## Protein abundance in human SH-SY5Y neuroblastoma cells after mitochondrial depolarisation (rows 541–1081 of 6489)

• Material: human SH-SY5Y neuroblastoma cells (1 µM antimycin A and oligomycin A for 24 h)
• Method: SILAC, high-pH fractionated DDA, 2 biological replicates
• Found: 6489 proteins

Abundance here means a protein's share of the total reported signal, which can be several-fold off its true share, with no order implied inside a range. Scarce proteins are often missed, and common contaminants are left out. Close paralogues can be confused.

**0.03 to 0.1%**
Actin-related protein 2/3 complex subunit 1A (A0A1W2PNV4); Apoptotic chromatin condensation inducer in the nucleus (ACIN1); Alpha-centractin (ACTR1A); Activator of 90 kDa heat shock protein ATPase homolog 1 (AHSA1); Fructose-bisphosphate aldolase C (ALDOC); ADP-ribosylation factor 1 (ARF1); ATP synthase peripheral stalk subunit b, mitochondrial (ATP5PB); ATP synthase peripheral stalk subunit d, mitochondrial (ATP5PD); Bcl-2-associated transcription factor 1 (BCLAF1).
Calumenin (CALU); Cystathionine beta-synthase (CBS); Cytochrome c oxidase subunit 5A, mitochondrial (COX5A); Src substrate cortactin (CTTN); N(G),N(G)-dimethylarginine dimethylaminohydrolase 1 (DDAH1); Dolichyl-diphosphooligosaccharide--protein glycosyltransferase 48 kDa subunit (DDOST); Probable ATP-dependent RNA helicase DDX46 (DDX46); Protein DEK (DEK); DnaJ homolog subfamily A member 1 (DNAJA1).
Dedicator of cytokinesis protein 7 (DOCK7); Dihydropyrimidinase-related protein 4 (DPYSL4); Elongation factor 1-beta (EEF1B2); Eukaryotic translation initiation factor 3 subunit D (EIF3D); Eukaryotic translation initiation factor 3 subunit I (EIF3I); Eukaryotic translation initiation factor 3 subunit L (EIF3L); Eukaryotic translation initiation factor 4B (EIF4B); Eukaryotic translation initiation factor 4H (EIF4H); ELMO domain-containing protein 2 (ELMOD2).
Endoplasmic reticulum resident protein 29 (ERP29); S-formylglutathione hydrolase (ESD); Extended synaptotagmin-1 (ESYT1); Farnesyl pyrophosphate synthase (FDPS); Lactoylglutathione lyase (GLO1); Eukaryotic peptide chain release factor GTP-binding subunit ERF3A (GSPT1); Glutathione S-transferase Mu 3 (GSTM3); Vigilin (HDLBP); Heterogeneous nuclear ribonucleoprotein H3 (HNRNPH3).
Isocitrate dehydrogenase [NADP] cytoplasmic (IDH1); Kinesin light chain 1 (KLC1); Leucine-rich repeat-containing protein 47 (LRRC47); Core histone macro-H2A.2 (MACROH2A2); NAD-dependent malic enzyme, mitochondrial (ME2); Cytochrome c oxidase subunit 2 (MT-CO2); Myelin expression factor 2 (MYEF2); Neurofilament medium polypeptide (NEFM); Nucleolar and coiled-body phosphoprotein 1 (NOLC1).
Vesicle-fusing ATPase (NSF); Nuclear pore complex protein Nup93 (NUP93); Obg-like ATPase 1 (OLA1); Polyadenylate-binding protein 4 (PABPC4); Platelet-activating factor acetylhydrolase IB subunit beta (PAFAH1B1); Platelet-activating factor acetylhydrolase IB subunit alpha1 (PAFAH1B3); 28 kDa heat- and acid-stable phosphoprotein (PDAP1); Protein RRP5 homolog (PDCD11); Xaa-Pro dipeptidase (PEPD).
Pre-mRNA-processing factor 6 (PRPF6); Phosphoserine aminotransferase (PSAT1); Proteasome subunit alpha type-4 (PSMA4); 26S proteasome non-ATPase regulatory subunit 6 (PSMD6); Poly(U)-binding-splicing factor PUF60 (PUF60); Ras-related protein Rab-2A (RAB2A); RNA-binding protein 14 (RBM14); Large ribosomal subunit protein eL36 (RPL36); Large ribosomal subunit protein eL43 (RPL37A).
Small ribosomal subunit protein eS21 (RPS21); Small ribosomal subunit protein eS27 (RPS27); Scaffold attachment factor B1 (SAFB); Small COPII coat GTPase SAR1A (SAR1A); Spliceosome associated factor 3, U4/U6 recycling protein (SART3); Protein transport protein Sec23B (SEC23B); Splicing factor 1 (SF1); SWI/SNF complex subunit SMARCC1 (SMARCC1); Small nuclear ribonucleoprotein E (SNRPE).
Signal recognition particle subunit SRP68 (SRP68); Serine/arginine-rich splicing factor 2 (SRSF2); Serine/arginine-rich splicing factor 6 (SRSF6); Thyroid hormone receptor-associated protein 3 (THRAP3); Mitochondrial import receptor subunit TOM70 (TOMM70); Thioredoxin domain-containing protein 5 (TXNDC5); Ubiquitin-associated protein 2-like (UBAP2L); E3 ubiquitin-protein ligase UBR4 (UBR4); Vacuolar protein sorting-associated protein 35 (VPS35).

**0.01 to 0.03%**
ATP-dependent translocase ABCB1 (ABCB1); ATP-binding cassette sub-family D member 3 (ABCD3); ATP-binding cassette sub-family E member 1 (ABCE1); ATP-binding cassette sub-family F member 1 (ABCF1); Very long-chain specific acyl-CoA dehydrogenase, mitochondrial (ACADVL); Acetyl-CoA acetyltransferase, cytosolic (ACAT2); Aconitate hydratase, mitochondrial (ACO2); Low molecular weight phosphotyrosine protein phosphatase (ACP1); Fatty acid CoA ligase Acsl3 (ACSL3); Actin, cytoplasmic 2 (ACTG1); Actin-like protein 6A (ACTL6A); Alpha-adducin (ADD1); Alcohol dehydrogenase class-3 (ADH5); Alkyldihydroxyacetonephosphate synthase, peroxisomal (AGPS); Apoptosis-inducing factor 1, mitochondrial (AIFM1); Aminoacyl tRNA synthase complex-interacting multifunctional protein 1 (AIMP1); Aminoacyl tRNA synthase complex-interacting multifunctional protein 2 (AIMP2); Adenylate kinase isoenzyme 1 (AK1); Adenylate kinase 2, mitochondrial (AK2); Aldo-keto reductase family 1 member A1 (AKR1A1); CD166 antigen (ALCAM).
Delta-1-pyrroline-5-carboxylate synthase (ALDH18A1); Aldehyde dehydrogenase, mitochondrial (ALDH2); Alpha-aminoadipic semialdehyde dehydrogenase (ALDH7A1); 4-trimethylaminobutyraldehyde dehydrogenase (ALDH9A1); AP-2 complex subunit alpha-1 (AP2A1); AP-2 complex subunit alpha-2 (AP2A2); AP-2 complex subunit mu (AP2M1); AP-3 complex subunit delta-1 (AP3D1); Apoptosis inhibitor 5 (API5); Adipocyte plasma membrane-associated protein (APMAP); Adenine phosphoribosyltransferase (APRT); RNA helicase aquarius (AQR); Coatomer subunit delta (ARCN1); AT-rich interactive domain-containing protein 1A (ARID1A); Actin-related protein 2/3 complex subunit 2 (ARPC2); Actin-related protein 2/3 complex subunit 4 (ARPC4); ATPase family AAA domain-containing protein 3A (ATAD3A); Endoplasmic reticulum transmembrane helix translocase (ATP13A1); Sodium/potassium-transporting ATPase subunit beta-1 (ATP1B1); ATPase inhibitor, mitochondrial (ATP5IF1); ATP synthase F(0) complex subunit g, mitochondrial (ATP5MG).
V-type proton ATPase 116 kDa subunit a 1 (ATP6V0A1); Ataxin-10 (ATXN10); Large proline-rich protein BAG6 (BAG6); Brain acid soluble protein 1 (BASP1); BolA-like protein 2 (BOLA2); Ribosome biogenesis protein BRX1 homolog (BRIX1); Mitotic checkpoint protein BUB3 (BUB3); eIF5-mimic protein 2 (BZW1); Caldesmon 1 (CALD1); Calpain-1 catalytic subunit (CAPN1); Calpain-2 catalytic subunit (CAPN2); Caprin-1 (CAPRIN1); F-actin-capping protein subunit alpha-1 (CAPZA1); Calcium-regulated heat-stable protein 1 (CARHSP1); Carbonyl reductase [NADPH] 1 (CBR1); Chromobox protein homolog 1 (CBX1); Cell division cycle and apoptosis regulator protein 1 (CCAR1); PAT complex subunit CCDC47 (CCDC47); Hsp90 co-chaperone Cdc37 (CDC37); Cell division cycle 5-like protein (CDC5L); Cyclin-dependent kinase 1 (CDK1).
CCAAT/enhancer-binding protein zeta (CEBPZ); CUGBP Elav-like family member 1 (CELF1); Centrosomal protein of 170 kDa (CEP170); MICOS complex subunit MIC19 (CHCHD3); Chromodomain-helicase-DNA-binding protein 2 (CHD2); Chromogranin-A (CHGA); Secretogranin-1 (CHGB); Cold-inducible RNA-binding protein (CIRBP); CLIP-associating protein 1 (CLASP1); Chloride intracellular channel protein 4 (CLIC4); Clathrin light chain A (CLTA); Calponin-3 (CNN3); Protein canopy homolog 2 (CNPY2); Contactin-1 (CNTN1); Coatomer subunit epsilon (COPE); Coatomer subunit gamma-1 (COPG1); Coatomer subunit gamma-2 (COPG2); COP9 signalosome complex subunit 2 (COPS2); COP9 signalosome complex subunit 4 (COPS4); Cytochrome c oxidase subunit 4 isoform 1, mitochondrial (COX4I1); Cytochrome c oxidase subunit 5B, mitochondrial (COX5B).
Cytochrome c oxidase subunit 6B1 (COX6B1); Cytochrome c oxidase subunit 6C (COX6C); Copine-1 (CPNE1); Cleavage and polyadenylation specificity factor subunit 3 (CPSF3); Cleavage and polyadenylation specificity factor subunit 6 (CPSF6); Cleavage and polyadenylation specificity factor subunit 7 (CPSF7); Carnitine O-palmitoyltransferase 1, liver isoform (CPT1A); Cysteine-rich protein 2 (CRIP2); Cold shock domain-containing protein E1 (CSDE1); Casein kinase II subunit alpha (CSNK2A1/CSNK2A3); Catenin alpha-1 (CTNNA1); Catenin beta-1 (CTNNB1); Catenin delta-1 (CTNND1); CTP synthase 1 (CTPS1); Cathepsin B (CTSB); Cullin-1 (CUL1); Protein CutA (CUTA); NADH-cytochrome b5 reductase 3 (CYB5R3); Cytochrome c (CYCS); Cytoplasmic FMR1-interacting protein 1 (CYFIP1); Cytoglobin (CYGB).
DAZ-associated protein 1 (DAZAP1); Drebrin-like protein (DBNL); Dynactin subunit 2 (DCTN2); Putative hydrolase DDAH2 (DDAH2); Aromatic-L-amino-acid decarboxylase (DDC); ATP-dependent RNA helicase DDX19A (DDX19A); Probable ATP-dependent RNA helicase DDX23 (DDX23); ATP-dependent RNA helicase DDX39A (DDX39A); ATP-dependent RNA helicase DDX42 (DDX42); Probable ATP-dependent RNA helicase DDX6 (DDX6); Dehydrogenase/reductase SDR family member 7 (DHRS7); ATP-dependent RNA helicase DHX30 (DHX30); Exosome complex exonuclease RRP44 (DIS3); H/ACA ribonucleoprotein complex subunit DKC1 (DKC1); Dihydrolipoyllysine-residue acetyltransferase component of pyruvate dehydrogenase complex, mitochondrial (DLAT); Dihydrolipoyllysine-residue succinyltransferase component of 2-oxoglutarate dehydrogenase complex, mitochondrial (DLST); DnaJ homolog subfamily B member 1 (DNAJB1); DnaJ homolog subfamily C member 7 (DNAJC7); DnaJ homolog subfamily C member 8 (DNAJC8); Dynamin-1 (DNM1); Dynamin-1-like protein (DNM1L).
Dynamin-2 (DNM2); Dipeptidyl peptidase 3 (DPP3); Protein dpy-30 homolog (DPY30); Destrin (DSTN); Deoxyuridine 5'-triphosphate nucleotidohydrolase, mitochondrial (DUT); Cytoplasmic dynein 1 intermediate chain 2 (DYNC1I2); Cytoplasmic dynein 1 light intermediate chain 1 (DYNC1LI1); Dynein light chain 1, cytoplasmic (DYNLL1); Dynein light chain roadblock-type 1 (DYNLRB1); Delta(3,5)-Delta(2,4)-dienoyl-CoA isomerase, mitochondrial (ECH1); Enoyl-CoA hydratase, mitochondrial (ECHS1); Enhancer of mRNA-decapping protein 4 (EDC4); Elongation factor 1-delta (EEF1D); EH domain-containing protein 1 (EHD1); Eukaryotic translation initiation factor 2A (EIF2A); Interferon-induced, double-stranded RNA-activated protein kinase (EIF2AK2); Eukaryotic translation initiation factor 2 subunit 1 (EIF2S1); Eukaryotic translation initiation factor 2 subunit 2 (EIF2S2); Eukaryotic translation initiation factor 3 subunit E (EIF3E); Eukaryotic translation initiation factor 3 subunit F (EIF3F); Eukaryotic translation initiation factor 3 subunit G (EIF3G).
Eukaryotic translation initiation factor 3 subunit H (EIF3H); Eukaryotic translation initiation factor 3 subunit M (EIF3M); Eukaryotic initiation factor 4A-II (EIF4A2); Eukaryotic translation initiation factor 4 gamma 2 (EIF4G2); Eukaryotic translation initiation factor 5 (EIF5); Eukaryotic translation initiation factor 5B (EIF5B); Eukaryotic translation initiation factor 6 (EIF6); Elongin-C (ELOC); Endoplasmic reticulum resident protein 44 (ERP44); Electron transfer flavoprotein subunit alpha, mitochondrial (ETFA); Electron transfer flavoprotein subunit beta (ETFB); Exosome complex component 10 (EXOSC10); Constitutive coactivator of PPAR-gamma-like protein 1 (FAM120A); Protein FAM98B (FAM98B); Phenylalanine--tRNA ligase beta subunit (FARSB); Ubiquitin-like FUBI-ribosomal protein eS30 fusion protein (FAU); Four and a half LIM domains protein 1 (FHL1); Peptidyl-prolyl cis-trans isomerase FKBP1A (FKBP1A); Peptidyl-prolyl cis-trans isomerase FKBP3 (FKBP3); Peptidyl-prolyl cis-trans isomerase FKBP8 (FKBP8); pre-rRNA 2'-O-ribose RNA methyltransferase FTSJ3 (FTSJ3).
Far upstream element-binding protein 3 (FUBP3); RNA-binding protein FXR1 (FXR1); Ras GTPase-activating protein-binding protein 1 (G3BP1); Ras GTPase-activating protein-binding protein 2 (G3BP2); Glucose-6-phosphate 1-dehydrogenase (G6PD); Lysosomal alpha-glucosidase (GAA); Glutamine amidotransferase class 1 domain containing 3 (GATD3); Ganglioside-induced differentiation-associated protein 1 (GDAP1); ATPase GET3 (GET3); Gamma-glutamyl hydrolase (GGH); Golgi apparatus protein 1 (GLG1); GLOD4; Glutaredoxin-3 (GLRX3); Guanine nucleotide-binding protein G(i) subunit alpha-1 (GNAI1); Guanine nucleotide-binding protein G(o) subunit alpha (GNAO1); Guanine nucleotide-binding protein G(q) subunit alpha (GNAQ); Guanine nucleotide-binding protein-like 3 (GNL3); Aspartate aminotransferase, cytoplasmic (GOT1); COP9 signalosome complex subunit 1 (GPS1); Glutathione S-transferase omega-1 (GSTO1); General transcription factor 3C polypeptide 1 (GTF3C1).
General transcription factor 3C polypeptide 4 (GTF3C4); GTP-binding protein 4 (GTPBP4); Tumor protein D52 (H0YC42); Histone H2A type 2-B (H2AC21); Very-long-chain (3R)-3-hydroxyacyl-CoA dehydratase 3 (HACD3); Hydroxyacyl-coenzyme A dehydrogenase, mitochondrial (HADH); Histidine--tRNA ligase, cytoplasmic (HARS1); HEAT repeat-containing protein 1 (HEATR1); High mobility group protein B3 (HMGB3); Heterogeneous nuclear ribonucleoprotein H2 (HNRNPH2); Heterogeneous nuclear ribonucleoprotein L-like (HNRNPLL); Hypoxanthine-guanine phosphoribosyltransferase (HPRT1); Very-long-chain 3-oxoacyl-CoA reductase (HSD17B12); Putative heat shock protein HSP 90-beta 2 (HSP90AB2P); Heat shock 70 kDa protein 4L (HSPA4L); Cation-independent mannose-6-phosphate receptor (IGF2R); Inositol monophosphatase 1 (IMPA1); Importin-4 (IPO4); Isochorismatase domain-containing protein 1 (ISOC1); Inositol-3-phosphate synthase 1 (ISYNA1); Inositol 1,4,5-trisphosphate-gated calcium channel ITPR1 (ITPR1).
Lysine-specific histone demethylase 1A (KDM1A); Kinesin-like protein KIF26B (KIF26B); Kinesin heavy chain isoform 5C (KIF5C); Importin subunit alpha-7 (KPNA6); Neural cell adhesion molecule L1 (L1CAM); Cytosol aminopeptidase (LAP3); La-related protein 1 (LARP1); Mitochondrial proton/calcium exchanger protein (LETM1); Protein ERGIC-53 (LMAN1); Vesicular integral-membrane protein VIP36 (LMAN2); U6 snRNA-associated Sm-like protein LSm4 (LSM4); Leukotriene A-4 hydrolase (LTA4H); Luc7-like protein 3 (LUC7L3); Tyrosine-protein kinase Lyn (LYN); Acyl-protein thioesterase 1 (LYPLA1); Acyl-protein thioesterase 2 (LYPLA2); Microtubule actin crosslinking factor 1 (MACF1); Melanoma-associated antigen D2 (MAGED2); Protein mago nashi homolog (MAGOH/MAGOHB); Microtubule-associated protein 2 (MAP2); non-specific serine/threonine protein kinase (MAP4K4).
S-adenosylmethionine synthase isoform type-2 (MAT2A); Mediator of DNA damage checkpoint protein 1 (MDC1); Mannosyl-oligosaccharide glucosidase (MOGS); RNA-binding protein Musashi homolog 2 (MSI2); Moesin (MSN); Metastasis-associated protein MTA1 (MTA1); Mitochondrial carrier homolog 2 (MTCH2); Protein LYRIC (MTDH); Exosome RNA helicase MTR4 (MTREX); Myosin regulatory light chain 12A (MYL12A/MYL12B/MYL9); N-alpha-acetyltransferase 15, NatA auxiliary subunit (NAA15); Nascent polypeptide-associated complex subunit alpha (NACA); Alpha-soluble NSF attachment protein (NAPA); RNA cytidine acetyltransferase (NAT10); Nuclear cap-binding protein subunit 1 (NCBP1); Nck-associated protein 1 (NCKAP1); NADH-ubiquinone oxidoreductase 75 kDa subunit, mitochondrial (NDUFS1); NEDD8 ubiquitin like modifier (NEDD8); Neurofilament light polypeptide (NEFL); Protein NipSnap homolog 1 (NIPSNAP1); Nucleolar complex protein 2 homolog (NOC2L).
BOS complex subunit NOMO2 (NOMO2/NOMO3); Nucleolar protein 58 (NOP58); Neuronal cell adhesion molecule (NRCAM); RNA cytosine C(5)-methyltransferase NSUN2 (NSUN2); Nuclear migration protein nudC (NUDC); NudC domain-containing protein 1 (NUDCD1); ADP-sugar pyrophosphatase (NUDT5); Nuclear pore complex protein Nup133 (NUP133); Nuclear pore complex protein Nup155 (NUP155); Nuclear pore complex protein Nup160 (NUP160); Nuclear pore complex protein Nup205 (NUP205); Nuclear pore complex protein Nup214 (NUP214); Nuclear pore complex protein Nup98-Nup96 (NUP98); Nuclear transport factor 2 (NUTF2); Ornithine aminotransferase, mitochondrial (OAT); Ubiquitin thioesterase OTUB1 (OTUB1); Succinyl-CoA:3-ketoacid coenzyme A transferase 1, mitochondrial (OXCT1); Prolyl 4-hydroxylase subunit alpha-1 (P4HA1); Serine/threonine-protein kinase PAK 2 (PAK2); Protein polybromo-1 (PBRM1); Protein-L-isoaspartate(D-aspartate) O-methyltransferase (PCMT1).
Programmed cell death protein 4 (PDCD4); Pyruvate dehydrogenase E1 component subunit alpha, somatic form, mitochondrial (PDHA1); Pyruvate dehydrogenase E1 component subunit beta, mitochondrial (PDHB); Sister chromatid cohesion protein PDS5 homolog A (PDS5A); Prefoldin subunit 2 (PFDN2); Prefoldin subunit 6 (PFDN6); ATP-dependent 6-phosphofructokinase, liver type (PFKL); Profilin (PFN2); PH-interacting protein (PHIP); Phytanoyl-CoA hydroxylase-interacting protein-like (PHYHIPL); Phosphatidylinositol transfer protein beta isoform (PITPNB); Phospholipase A-2-activating protein (PLAA); 1-phosphatidylinositol 4,5-bisphosphate phosphodiesterase gamma-1 (PLCG1); Multifunctional procollagen lysine hydroxylase and glycosyltransferase LH3 (PLOD3); DNA-directed RNA polymerase II subunit RPB1 (POLR2A); DNA-directed RNA polymerase II subunit RPB2 (POLR2B); NADPH--cytochrome P450 reductase (POR); Peptidyl-prolyl cis-trans isomerase D (PPID); Peptidyl-prolyl cis-trans isomerase F, mitochondrial (PPIF); Serine/threonine-protein phosphatase 5 (PPP5C); Peroxiredoxin-4 (PRDX4).
Protein arginine N-methyltransferase 5 (PRMT5); U4/U6 small nuclear ribonucleoprotein Prp3 (PRPF3); U4/U6 small nuclear ribonucleoprotein Prp31 (PRPF31); Pre-mRNA-processing factor 40 homolog A (PRPF40A); Ribose-phosphate pyrophosphokinase 2 (PRPS2); Phosphoribosyl pyrophosphate synthase-associated protein 2 (PRPSAP2); Prosaposin (PSAP); Proteasome subunit alpha type-2 (PSMA2); Proteasome subunit alpha type-3 (PSMA3); Proteasome subunit alpha type-5 (PSMA5); Proteasome subunit beta type-1 (PSMB1); Proteasome subunit beta type-2 (PSMB2); Proteasome subunit beta type-3 (PSMB3); Proteasome subunit beta type-5 (PSMB5); Proteasome subunit beta type-6 (PSMB6); 26S proteasome non-ATPase regulatory subunit 14 (PSMD14); 26S proteasome non-ATPase regulatory subunit 4 (PSMD4); 26S proteasome non-ATPase regulatory subunit 7 (PSMD7); 26S proteasome non-ATPase regulatory subunit 8 (PSMD8); Proteasome activator complex subunit 1 (PSME1); Proteasome activator complex subunit 2 (PSME2).
Proteasome activator complex subunit 3 (PSME3); Pyrroline-5-carboxylate reductase 1, mitochondrial (PYCR1); Ras-related protein Rab-10 (RAB10); Ras-related protein Rab-11B (RAB11B); Ras-related protein Rab-14 (RAB14); Ras-related protein Rab-5C (RAB5C); Ras-related protein Rab-6A (RAB6A); Ras-related C3 botulinum toxin substrate 1 (RAC1); Double-strand-break repair protein rad21 homolog (RAD21); UV excision repair protein RAD23 homolog B (RAD23B); DNA repair protein RAD50 (RAD50); Ran GTPase-activating protein 1 (RANGAP1); RNA-binding protein 10 (RBM10); RNA-binding protein 25 (RBM25); RNA-binding protein 28 (RBM28); RNA-binding protein 39 (RBM39); RNA-binding protein 4 (RBM4); RNA-binding protein 8A (RBM8A); Regulator of chromosome condensation (RCC1); Radixin (RDX); ATP-dependent DNA helicase Q1 (RECQL).
Raftlin (RFTN1); Ribonuclease inhibitor (RNH1); Aminopeptidase B (RNPEP); RNA-binding protein with serine-rich domain 1 (RNPS1); RNA-binding protein RO60 (RO60); Replication protein A 32 kDa subunit (RPA2); Large ribosomal subunit protein eL29 (RPL29); Large ribosomal subunit protein eL42 (RPL36A); Large ribosomal subunit protein eL38 (RPL38); Small ribosomal subunit protein eS28 (RPS28); Small ribosomal subunit protein uS14 (RPS29); Ribonucleoside-diphosphate reductase large subunit (RRM1); Ribosomal RNA processing protein 1 homolog B (RRP1B); Reticulon-4 (RTN4); RNA transcription, translation and transport factor protein (RTRAF); SAP domain-containing ribonucleoprotein (SARNP); Serine--tRNA ligase, cytoplasmic (SARS1); U4/U6.U5 tri-snRNP-associated protein 1 (SART1); Lysosome membrane protein 2 (SCARB2); Saccharopine dehydrogenase-like oxidoreductase (SCCPDH); Secretogranin-3 (SCG3).
Secernin-1 (SCRN1); Succinate dehydrogenase [ubiquinone] flavoprotein subunit, mitochondrial (SDHA); Protein SEC13 homolog (SEC13); Vesicle-trafficking protein SEC22b (SEC22B); Protein transport protein Sec24C (SEC24C); Protein transport protein Sec31A (SEC31A); Protein transport protein Sec61 subunit alpha isoform 1 (SEC61A1); Translocation protein SEC63 homolog (SEC63); Septin-11 (SEPTIN11); Splicing factor 3A subunit 2 (SF3A2); 14-3-3 protein sigma (SFN); Sideroflexin-1 (SFXN1); Sideroflexin-3 (SFXN3); Small glutamine-rich tetratricopeptide repeat-containing protein alpha (SGTA); S-phase kinase-associated protein 1 (SKP1); Mitochondrial 2-oxoglutarate/malate carrier protein (SLC25A11); Amino acid transporter heavy chain SLC3A2 (SLC3A2); SRA stem-loop-interacting RNA-binding protein, mitochondrial (SLIRP); SWI/SNF-related matrix-associated actin-dependent regulator of chromatin subfamily D member 1 (SMARCD1); SWI/SNF-related matrix-associated actin-dependent regulator of chromatin subfamily E member 1 (SMARCE1); Structural maintenance of chromosomes protein 2 (SMC2).
Structural maintenance of chromosomes protein 4 (SMC4); Structural maintenance of chromosomes flexible hinge domain-containing protein 1 (SMCHD1); Spermine synthase (SMS); WD40 repeat-containing protein SMU1 (SMU1); U5 small nuclear ribonucleoprotein 40 kDa protein (SNRNP40); U1 small nuclear ribonucleoprotein A (SNRPA); U2 small nuclear ribonucleoprotein A' (SNRPA1); Small nuclear ribonucleoprotein F (SNRPF); Small nuclear ribonucleoprotein G (SNRPG/SNRPGP15); NHP2-like protein 1 (SNU13); SNW domain-containing protein 1 (SNW1); Sorting nexin-6 (SNX6); Protein SON (SON); Sorbitol dehydrogenase (SORD); Signal peptidase complex subunit 2 (SPCS2); Sorcin (SRI); Signal recognition particle subunit SRP54 (SRP54); Signal recognition particle subunit SRP72 (SRP72); Serine/arginine repetitive matrix protein 2 (SRRM2); Serine/arginine-rich splicing factor 10 (SRSF10); Serine/arginine-rich splicing factor 4 (SRSF4).
Serine/arginine-rich splicing factor 9 (SRSF9); Hsc70-interacting protein (ST13/ST13P5/ST13P4); Stathmin-2 (STMN2); Stomatin-like protein 2, mitochondrial (STOML2); Dolichyl-diphosphooligosaccharide--protein glycosyltransferase subunit STT3A (STT3A); Transcription elongation factor SPT5 (SUPT5H); Nesprin-2 (SYNE2); Synaptopodin 2 (SYNPO2); Threonine--tRNA ligase 1, cytoplasmic (TARS1); Tubulin-folding cofactor B (TBCB); Tubulin-specific chaperone D (TBCD); Transcription elongation regulator 1 (TCERG1); Treacle protein (TCOF1); Very-long-chain enoyl-CoA reductase (TECR); Testin (TES); Transferrin receptor protein 1 (TFRC); Cytotoxic granule associated RNA binding protein TIA1 (TIA1); TIP41-like protein (TIPRL); Transmembrane emp24 domain-containing protein 10 (TMED10); Transmembrane protein 43 (TMEM43); Tropomodulin-1 (TMOD1).
Transportin-3 (TNPO3); DNA topoisomerase 2-alpha (TOP2A); TP53-binding protein 1 (TP53BP1); Translin (TSN); Tubulin beta-2B chain (TUBB2B); Twinfilin-2 (TWF2); Thioredoxin (TXN); Thioredoxin domain-containing protein 12 (TXNDC12); Thioredoxin reductase 1, cytoplasmic (TXNRD1); U2 snRNP-associated SURP motif-containing protein (U2SURP); Ubiquitin-like modifier-activating enzyme 6 (UBA6); SUMO-conjugating enzyme UBC9 (UBE2I); Ubiquitin-conjugating enzyme E2 L3 (UBE2L3/UBE2L5); Ubiquitin-conjugating enzyme E2 N (UBE2N); (E3-independent) E2 ubiquitin-conjugating enzyme (UBE2O); Ubiquitin-conjugating enzyme E2 variant 2 (UBE2V2); Ubiquilin-1 (UBQLN1); Ubiquilin-4 (UBQLN4); Nucleolar transcription factor 1 (UBTF); Regulator of nonsense transcripts 1 (UPF1); Cytochrome b-c1 complex subunit 1, mitochondrial (UQCRC1).
Cytochrome b-c1 complex subunit 2, mitochondrial (UQCRC2); General vesicular transport factor p115 (USO1); Ubiquitin carboxyl-terminal hydrolase 14 (USP14); Ubiquitin carboxyl-terminal hydrolase 39 (USP39); Ubiquitin carboxyl-terminal hydrolase 7 (USP7); Ubiquitin carboxyl-terminal hydrolase 9X (USP9X); Vesicle-associated membrane protein-associated protein A (VAPA); Vesicle-associated membrane protein-associated protein B/C (VAPB); Synaptic vesicle membrane protein VAT-1 homolog (VAT1); Prefoldin subunit 3 (VBP1); Vinculin (VCL); Non-selective voltage-gated ion channel VDAC3 (VDAC3); Tryptophan--tRNA ligase, cytoplasmic (WARS1); WASH complex subunit 4 (WASHC4); Xaa-Pro aminopeptidase 1 (XPNPEP1); Exportin-5 (XPO5); Exportin-7 (XPO7); 5'-3' exoribonuclease 2 (XRN2); Zinc finger protein 512 (ZNF512).